Title: Caenorhabditis elegans pabp-2 (RRM domain-containing protein) [Q93233]

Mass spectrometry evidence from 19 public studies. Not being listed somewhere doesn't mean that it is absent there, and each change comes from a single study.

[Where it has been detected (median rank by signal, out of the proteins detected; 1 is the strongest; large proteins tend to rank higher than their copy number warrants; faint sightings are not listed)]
- embryo	#750 of 1900 (1 study)
- gonad	#1400 of 2500 (1 study)
- whole body	#2000 of 5100 (4 studies, 1300 to 2500)
- whole organism	#1900 of 4500 (5 studies, 1300 to 3300)
- dauer larva	#1700 of 3100 (1 study)
- intestine	#1500 of 2200 (1 study)
- whole animal	#2700 of 5000 (3 studies, 2500 to 3200)
- young adult	#3700 of 5400 (1 study)

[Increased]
- UV-B (60 mJ/cm2, 6 h) vs mock treatment, in whole L1 larvae of Caenorhabditis elegans (wild type N2): 3.3-fold (n=5)
- UV-B (60 mJ/cm2, 6 h) vs mock treatment, in whole L1 larvae of Caenorhabditis elegans lin-52(n771) mutants: 2.8-fold (n=5)
- day 6 vs day 0, wild type, in insoluble protein aggregates from Caenorhabditis elegans: 2.1-fold (n=3)
- added Sip1 vs no added chaperone, in soluble fraction of lysate from non-synchronized hsp-17 deletion Caenorhabditis elegans heated at 37 °C: 1.9-fold (n=4)
- day 5 vs day 1 of adulthood, wild type, in whole adult C. elegans worms: 1.7-fold (n=4)
- daf-2(e1370) vs wild type, both at day 15 of adulthood, in whole adult C. elegans worms: 1.9-fold (n=4)

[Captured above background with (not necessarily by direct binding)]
- UV-crosslinked vs non-crosslinked oligo(dT) capture, wild type, in oligo(dT) pull-downs from young adult wild-type Caenorhabditis elegans worms: 15-fold (n=2)
- UV-crosslinked vs non-crosslinked oligo(dT) capture, vhl-1(ok161) mutant, in oligo(dT) pull-downs from young adult vhl-1(ok161) mutant Caenorhabditis elegans worms: 7.6-fold (n=2)